# PP_1661 – Dehydrogenase subunit, putative, Pseudomonas putida

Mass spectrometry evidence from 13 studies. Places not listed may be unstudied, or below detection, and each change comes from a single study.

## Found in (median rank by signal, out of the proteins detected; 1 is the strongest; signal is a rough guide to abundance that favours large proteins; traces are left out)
cultured cells; #580 of 2100 (12 studies, middle half 400 to 690)

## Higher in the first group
engineered Pseudomonas putida KT2440 strain 2162 cells; fleQ deletion vs parent strain: 3.4-fold (n=4)
engineered Pseudomonas putida KT2440 strain grown in M9 minimal medium; p-coumarate added to D-alanine and L-malate vs D-alanine and L-malate alone: quantified only in pCA + ala + mal (n=3)
Pseudomonas putida KT2440 wild-type strain cultures; acetate vs glucose as carbon source: 4.4-fold (n=3)
cells of engineered Pseudomonas putida KT2440 strains; evolved strain LSM1 vs parental strain JE3692, both in high sugar mixture medium: 5.1-fold (n=4)
cells of engineered Pseudomonas putida KT2440 strains; high sugar mixture vs glucose minimal medium, evolved strain LSM1: 13-fold (n=4)
Pseudomonas putida KT2440 wild-type cells carrying plasmid pTE518; 0.5 g/L isoprenol vs glucose: 2.2-fold (n=2)
Pseudomonas putida KT2440 wild-type cells carrying plasmid pTE518; 1 g/L isoprenol vs glucose: 2.5-fold (n=2)
Pseudomonas putida KT2440 wild-type cells carrying plasmid pTE518; 2 g/L isoprenol vs glucose: 2.3-fold (n=2)
Pseudomonas putida KT2440 engineered strain 2595; 24 h vs 8 h in deepwell plates: 2.3-fold (n=3); this study has 2 more such comparisons
Pseudomonas putida KT2440 CRISPRi strains engineered for isoprenol production; CRISPRi PP_0368+PP_0751+PP_0812+PP_0815 vs control strain: 5.7-fold (n=3)
Pseudomonas putida KT2440 CRISPRi strains engineered for isoprenol production; CRISPRi PP_0368+PP_0812+PP_0813+PP_0815 vs control strain: 5.8-fold (n=3)
Pseudomonas putida KT2440 CRISPRi strains engineered for isoprenol production; CRISPRi PP_0368+PP_0812+PP_0814 vs control strain: 4.2-fold (n=3)

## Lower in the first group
engineered Pseudomonas putida KT2440 strain 2162 cells; gacA deletion vs parent strain: quantified only in parent 2162 (n=4)
engineered Pseudomonas putida KT2440 strain grown in M9 minimal medium; L-malate added to D-alanine vs D-alanine alone: quantified only in alanine (n=3)
cells of engineered Pseudomonas putida KT2440 strains; evolved strain LSM1 vs parental strain JE3692, both in glucose minimal medium: 14-fold (n=4)
Pseudomonas putida KT2440 engineered strain 2595; 48 h vs 8 h in deepwell plates: 4.5-fold (n=3)
Pseudomonas putida KT2440 cells; 50 uM PQQ vs DMSO, start-phase culture: 1.6-fold (n=4)
genome-reduced Pseudomonas putida KT2440 SEM1.4 cells grown on acetate minimal medium; acetate-evolved clone vs parental strain, both grown in 100 mM acetate: quantified only in Parental (n=4)
genome-reduced Pseudomonas putida KT2440 SEM1.4 cells grown on acetate minimal medium; gacA E197K and fabB L77P double mutant vs parental strain, both grown in 100 mM acetate: quantified only in Parental (n=4)